# Felis catus F-box protein 2 (FBXO2)

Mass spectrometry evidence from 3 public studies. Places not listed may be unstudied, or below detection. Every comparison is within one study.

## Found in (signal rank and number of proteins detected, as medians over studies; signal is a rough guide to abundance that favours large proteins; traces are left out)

brain; #530 of 1300 (1 study)
renal cortex; #970 of 2600 (1 study)
oocytes; #1700 of 3200 (1 study)
renal medulla; #1600 of 2400 (1 study)